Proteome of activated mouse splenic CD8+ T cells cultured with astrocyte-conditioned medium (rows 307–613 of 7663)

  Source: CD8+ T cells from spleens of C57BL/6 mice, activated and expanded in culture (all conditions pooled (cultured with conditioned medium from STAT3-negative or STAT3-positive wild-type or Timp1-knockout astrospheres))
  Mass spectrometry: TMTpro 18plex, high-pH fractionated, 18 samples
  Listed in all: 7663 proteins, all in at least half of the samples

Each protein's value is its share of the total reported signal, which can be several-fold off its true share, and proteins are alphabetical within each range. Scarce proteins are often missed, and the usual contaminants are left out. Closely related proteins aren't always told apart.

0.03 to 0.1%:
  Acadvl Very long-chain specific acyl-CoA dehydrogenase, mitochondrial
  Aco1 Cytoplasmic aconitate hydratase
  Acot7 Cytosolic acyl coenzyme A thioester hydrolase
  Adar Double-stranded RNA-specific adenosine deaminase
  Adh5 Alcohol dehydrogenase class-3
  Afdn Afadin
  Afg3l2 Mitochondrial inner membrane m-AAA protease component AFG3L2
  Akap9 A-kinase anchor protein 9
  Aldh1l2 Mitochondrial 10-formyltetrahydrofolate dehydrogenase
  Anxa11 Annexin A11
  Ap1m1 AP-1 complex subunit mu-1
  Ap2a1 AP-2 complex subunit alpha-1
  Ap2b1 AP-2 complex subunit beta
  Ap3b1 AP-3 complex subunit beta-1
  Ap3d1 AP-3 complex subunit delta-1
  Arcn1 Coatomer subunit delta
  Arhgef1 Rho guanine nucleotide exchange factor 1
  Arhgef2 Rho guanine nucleotide exchange factor 2
  Arid1a AT-rich interactive domain-containing protein 1A
  Arpc1b Actin-related protein 2/3 complex subunit 1B
  Arpc2 Actin-related protein 2/3 complex subunit 2
  Asl Argininosuccinate lyase
  Asns Asparagine synthetase [glutamine-hydrolyzing]
  Atp13a1 Endoplasmic reticulum transmembrane helix translocase
  Atp5po ATP synthase peripheral stalk subunit OSCP, mitochondrial
  Atp6v1a V-type proton ATPase catalytic subunit A
  Atp6v1b2 V-type proton ATPase subunit B, brain isoform
  Brd4 Bromodomain-containing protein 4
  Bzw2 eIF5-mimic protein 1
  Cacybp Calcyclin-binding protein
  Calu Calumenin
  Cap1 Adenylyl cyclase-associated protein 1
  Capn2 Calpain-2 catalytic subunit
  Cars1 Cysteine--tRNA ligase, cytoplasmic
  Cast Calpastatin
  Cat Catalase
  Ccar1 Cell division cycle and apoptosis regulator protein 1
  Ccar2 Cell cycle and apoptosis regulator protein 2
  Ccdc88b Coiled-coil domain-containing protein 88B
  Cdc42bpb Serine/threonine-protein kinase MRCK beta
  Cdc5l Cell division cycle 5-like protein
  Cfl1 Cofilin-1
  Chmp4b Charged multivesicular body protein 4b
  Cip2a Protein CIP2A
  Clasp1 CLIP-associating protein 1
  Cluh Clustered mitochondria protein homolog
  Cmtr1 Cap-specific mRNA (nucleoside-2'-O-)-methyltransferase 1
  Cndp2 Cytosolic non-specific dipeptidase
  Coro7 Coronin-7
  Cotl1 Coactosin-like protein
  Ctsd Cathepsin D
  Cttn Src substrate cortactin
  Cul1 Cullin-1
  Cul3 Cullin-3
  Cul4b Cullin-4B
  Dctn1 Dynactin subunit 1
  Ddx17 Probable ATP-dependent RNA helicase DDX17
  Ddx19a ATP-dependent RNA helicase DDX19A
  Ddx23 Probable ATP-dependent RNA helicase DDX23
  Ddx27 Probable ATP-dependent RNA helicase DDX27
  Ddx42 ATP-dependent RNA helicase DDX42
  Ddx6 Probable ATP-dependent RNA helicase DDX6
  Dhx29 ATP-dependent RNA helicase DHX29
  Dhx30 ATP-dependent RNA helicase DHX30
  Dis3 Exosome complex exonuclease RRP44
  Dlat Dihydrolipoyllysine-residue acetyltransferase component of pyruvate dehydrogenase complex, mitochondrial
  Dnajc2 DnaJ homolog subfamily C member 2
  Dnajc3 DnaJ homolog subfamily C member 3
  Dnajc7 DnaJ homolog subfamily C member 7
  Dnm2 Dynamin-2
  Dock10 Dedicator of cytokinesis protein 10
  Dock7 Dedicator of cytokinesis protein 7
  Dpysl2 Dihydropyrimidinase-related protein 2
  Dtx3l E3 ubiquitin-protein ligase DTX3L
  Dync1li1 Cytoplasmic dynein 1 light intermediate chain 1
  Eef1d Elongation factor 1-delta
  Eif2s1 Eukaryotic translation initiation factor 2 subunit 1
  Eif2s2 Eukaryotic translation initiation factor 2 subunit 2
  Eif2s3x/Eif2s3y Eukaryotic translation initiation factor 2 subunit 3, X-linked
  Eif3c Eukaryotic translation initiation factor 3 subunit C
  Eif4h Eukaryotic translation initiation factor 4H
  Eif5 Eukaryotic translation initiation factor 5
  Eif5b Eukaryotic translation initiation factor 5B
  Elp1 Elongator complex protein 1
  Emc1 ER membrane protein complex subunit 1
  Eno1 Alpha-enolase
  Ephx1 Epoxide hydrolase 1
  Eps8 Epidermal growth factor receptor kinase substrate 8
  Ero1a ERO1-like protein alpha
  Esyt1 Extended synaptotagmin-1
  Etfb Electron transfer flavoprotein subunit beta
  Exosc10 Exosome complex component 10
  Ezr Ezrin
  FAM120A Constitutive coactivator of PPAR-gamma-like protein 1
  Fermt2 Fermitin family homolog 2
  Fermt3 Fermitin family homolog 3
  Fh Fumarate hydratase, mitochondrial
  Fkbp9 Peptidyl-prolyl cis-trans isomerase FKBP9
  Flii Protein flightless-1 homolog
  Fus RNA-binding protein FUS
  Fxr1 RNA-binding protein FXR1
  G6pdx Glucose-6-phosphate 1-dehydrogenase X
  Galk1 Galactokinase
  Ganab Neutral alpha-glucosidase AB
  Gbp3 Guanylate-binding protein 3
  Gbp6 Guanylate-binding protein 6
  Gemin5 Gem-associated protein 5
  Gfm1 Elongation factor G, mitochondrial
  Gfpt1 Glutamine--fructose-6-phosphate aminotransferase [isomerizing] 1
  Glg1 Golgi apparatus protein 1
  Glud1 Glutamate dehydrogenase 1, mitochondrial
  Gnai2 Guanine nucleotide-binding protein G(i) subunit alpha-2
  Gpd2 Glycerol-3-phosphate dehydrogenase, mitochondrial
  Gpi Glucose-6-phosphate isomerase
  Grk2 Beta-adrenergic receptor kinase 1
  Gsto1 Glutathione S-transferase omega-1
  Gtf2i General transcription factor II-I
  Gtpbp4 GTP-binding protein 4
  H1-3 Histone H1.3
  H2bc7/H2bc12/H2bc3/… Histone H2B type 1-F/J/L
  Hdgf Hepatoma-derived growth factor
  Hectd1 E3 ubiquitin-protein ligase HECTD1
  Hnrnpd Heterogeneous nuclear ribonucleoprotein D0
  Hnrnpf Heterogeneous nuclear ribonucleoprotein F
  Hnrnpl Heterogeneous nuclear ribonucleoprotein L
  Hnrnpul1 Heterogeneous nuclear ribonucleoprotein U-like protein 1
  Hsd17b4 Peroxisomal multifunctional enzyme type 2
  Hsp90aa1 Heat shock protein HSP 90-alpha
  Hspe1 10 kDa heat shock protein, mitochondrial
  Idh3b Isocitrate dehydrogenase
  Igtp Immunity-related GTPase family M protein 3
  Ilf3 Interleukin enhancer-binding factor 3
  Iqgap2 Ras GTPase-activating-like protein IQGAP2
  Kif11 Kinesin-like protein KIF11
  Kif15 Kinesin-like protein KIF15
  Kntc1 Kinetochore-associated protein 1
  Kpnb1 Importin subunit beta-1
  Lap3 Cytosol aminopeptidase
  Man2a1 Alpha-mannosidase 2
  Mars1 Methionine--tRNA ligase, cytoplasmic
  Mat2a S-adenosylmethionine synthase isoform type-2
  Mcm7 DNA replication licensing factor MCM7
  Mdh1 Malate dehydrogenase, cytoplasmic
  Me2 NAD-dependent malic enzyme, mitochondrial
  Mical1 [F-actin]-monooxygenase MICAL1
  Mov10 Putative helicase MOV-10
  Msh2 DNA mismatch repair protein Msh2
  Msh6 DNA mismatch repair protein Msh6
  Mtrex Exosome RNA helicase MTR4
  Mvp Major vault protein
  Mybbp1a Myb-binding protein 1A
  Myef2 Myelin expression factor 2
  Myo1c Unconventional myosin-Ic
  Myof Myoferlin
  Nars1 Asparagine--tRNA ligase, cytoplasmic
  Nat10 RNA cytidine acetyltransferase
  Ncapd2 Condensin complex subunit 1
  Nckap1 Nck-associated protein 1
  Ndufv1 NADH dehydrogenase [ubiquinone] flavoprotein 1, mitochondrial
  Nedd4 E3 ubiquitin-protein ligase NEDD4
  Nfkb1 Nuclear factor NF-kappa-B p105 subunit
  Npepps Puromycin-sensitive aminopeptidase
  Nrdc Nardilysin
  Nsf Vesicle-fusing ATPase
  Nup133 Nuclear pore complex protein Nup133
  Nup153 Nuclear pore complex protein Nup153
  Nup210 Nuclear pore membrane glycoprotein 210
  Ola1 Obg-like ATPase 1
  Opa1 Dynamin-like GTPase OPA1, mitochondrial
  Pa2g4 Proliferation-associated protein 2G4
  Pabpc1 Polyadenylate-binding protein 1
  Park7 Parkinson disease protein 7 homolog
  Parp1 Poly [ADP-ribose] polymerase 1
  Parp9 Protein mono-ADP-ribosyltransferase PARP9
  Pcnt Pericentrin
  Pdha1 Pyruvate dehydrogenase E1 component subunit alpha, somatic form, mitochondrial
  Pdia6 Protein disulfide-isomerase A6
  Pds5a Sister chromatid cohesion protein PDS5 homolog A
  Pfas Phosphoribosylformylglycinamidine synthase
  Pfkl ATP-dependent 6-phosphofructokinase, liver type
  Pfn1 Profilin-1
  Pgd 6-phosphogluconate dehydrogenase, decarboxylating
  Phb2 Prohibitin-2
  Plaa Phospholipase A-2-activating protein
  Pold1 DNA polymerase delta catalytic subunit
  Polr1a DNA-directed RNA polymerase I subunit RPA1
  Polr2b DNA-directed RNA polymerase II subunit RPB2
  Ppia Peptidyl-prolyl cis-trans isomerase A
  Ppid Peptidyl-prolyl cis-trans isomerase D
  Ppm1g Protein phosphatase 1G
  Ppp1r12a Protein phosphatase 1 regulatory subunit 12A
  Ppp2r1a Serine/threonine-protein phosphatase 2A 65 kDa regulatory subunit A alpha isoform
  Prdx1 Peroxiredoxin-1
  Prep Prolyl endopeptidase
  Prpf40a Pre-mRNA-processing factor 40 homolog A
  Prpf6 Pre-mRNA-processing factor 6
  Psip1 PC4 and SFRS1-interacting protein
  Psma6 Proteasome subunit alpha type-6
  Psmc3 26S proteasome regulatory subunit 6A
  Psmc4 26S proteasome regulatory subunit 6B
  Psmd11 26S proteasome non-ATPase regulatory subunit 11
  Psmd12 26S proteasome non-ATPase regulatory subunit 12
  Psmd3 26S proteasome non-ATPase regulatory subunit 3
  Psmd6 26S proteasome non-ATPase regulatory subunit 6
  Psme1 Proteasome activator complex subunit 1
  Ptpn23 Tyrosine-protein phosphatase non-receptor type 23
  Pygm Glycogen phosphorylase, muscle form
  Qars1 Glutamine--tRNA ligase
  Rabep1 Rab GTPase-binding effector protein 1
  Rangap1 Ran GTPase-activating protein 1
  Rap1b Ras-related protein Rap-1b
  Rasal3 RAS protein activator like-3
  Rbm3 RNA-binding protein 3
  Rdx Radixin
  Rfc2 Replication factor C subunit 2
  Rif1 Telomere-associated protein RIF1
  Rigi Antiviral innate immune response receptor RIG-I
  Rock1 Rho-associated protein kinase 1
  Rock2 Rho-associated protein kinase 2
  Rpa1 Replication protein A 70 kDa DNA-binding subunit
  Rpl13a Large ribosomal subunit protein uL13
  Rpl19 Large ribosomal subunit protein eL19
  Rpl35a Large ribosomal subunit protein eL33
  Rpl8 Large ribosomal subunit protein uL2
  Rpn2 Dolichyl-diphosphooligosaccharide--protein glycosyltransferase subunit 2
  Rps11 Small ribosomal subunit protein uS17
  Rps15 Small ribosomal subunit protein uS19
  Rps16 Small ribosomal subunit protein uS9
  Rps19 Small ribosomal subunit protein eS19
  Rps24 Small ribosomal subunit protein eS24
  Rps3a Small ribosomal subunit protein eS1
  Rps5 Small ribosomal subunit protein uS7
  Rpsa Small ribosomal subunit protein uS2
  Rrp12 RRP12-like protein
  Rtcb RNA-splicing ligase RtcB homolog
  Ruvbl1 RuvB-like 1
  Ruvbl2 RuvB-like 2
  Safb Scaffold attachment factor B1
  Samd9l Sterile alpha motif domain-containing protein 9-like
  Samm50 Sorting and assembly machinery component 50 homolog
  Sars1 Serine--tRNA ligase, cytoplasmic
  Sart1 U4/U6.U5 tri-snRNP-associated protein 1
  Sec31a Protein transport protein Sec31A
  Septin9 Septin-9
  Serbp1 SERPINE1 mRNA-binding protein 1
  Serpinh1 Serpin H1
  Sf3a1 Splicing factor 3A subunit 1
  Sf3b1 Splicing factor 3B subunit 1
  Sgpl1 Sphingosine-1-phosphate lyase 1
  Slc25a12 Electrogenic aspartate/glutamate antiporter SLC25A12, mitochondrial
  Slc25a13 Electrogenic aspartate/glutamate antiporter SLC25A13, mitochondrial
  Slk STE20-like serine/threonine-protein kinase
  Sltm SAFB-like transcription modulator
  Smarca4 SWI/SNF-related matrix-associated actin-dependent regulator of chromatin subfamily A member 4
  Snx2 Sorting nexin-2
  Srp54 Signal recognition particle subunit SRP54
  Srp72 Signal recognition particle subunit SRP72
  Srrm2 Serine/arginine repetitive matrix protein 2
  Srrt Serrate RNA effector molecule homolog
  Ssb Lupus La protein homolog
  Ssrp1 FACT complex subunit SSRP1
  St13 Hsc70-interacting protein
  Stag2 Cohesin subunit SA-2
  Strap Serine-threonine kinase receptor-associated protein
  Strn Striatin
  Sucla2 Succinate--CoA ligase [ADP-forming] subunit beta, mitochondrial
  Sugt1 Protein SGT1 homolog
  Supt5h Transcription elongation factor SPT5
  Sympk Symplekin
  Tap1 Antigen peptide transporter 1
  Tapbp Tapasin
  Tardbp TAR DNA-binding protein 43
  Tax1bp1 Tax1-binding protein 1 homolog
  Tcerg1 Transcription elongation regulator 1
  Tcof1 Treacle protein
  Tfrc Transferrin receptor protein 1
  Thop1 Thimet oligopeptidase
  Tjp2 Tight junction protein 2
  Tomm70 Mitochondrial import receptor subunit TOM70
  Tpt1 Translationally-controlled tumor protein
  Tpx2 Targeting protein for Xklp2
  Trap1 Heat shock protein 75 kDa, mitochondrial
  Trip11 Thyroid hormone receptor interactor 11
  Trip12 E3 ubiquitin-protein ligase TRIP12
  Tuba1b Tubulin alpha-1B chain
  Ubr5 E3 ubiquitin-protein ligase UBR5
  Ubtf Nucleolar transcription factor 1
  Ugp2 UTP--glucose-1-phosphate uridylyltransferase
  Uqcrc2 Cytochrome b-c1 complex subunit 2, mitochondrial
  Uso1 General vesicular transport factor p115
  Usp15 Ubiquitin carboxyl-terminal hydrolase 15
  Usp5 Ubiquitin carboxyl-terminal hydrolase 5
  Utp20 Small subunit processome component 20 homolog
  Vat1 Synaptic vesicle membrane protein VAT-1 homolog
  Vav1 Proto-oncogene vav
  Vbp1 Prefoldin subunit 3
  Vdac2 Non-selective voltage-gated ion channel VDAC2
  Vps35 Vacuolar protein sorting-associated protein 35
  Vrk1 Serine/threonine-protein kinase VRK1
  Vwa8 von Willebrand factor A domain-containing protein 8
  Wars1 Tryptophan--tRNA ligase, cytoplasmic
  Wdr3 WD repeat-containing protein 3
  Xpo1 Exportin-1
  Ywhae 14-3-3 protein epsilon
  Zap70 Tyrosine-protein kinase ZAP-70
  Zc3hav1 Zinc finger CCCH-type antiviral protein 1
  Znf638 Zinc finger protein 638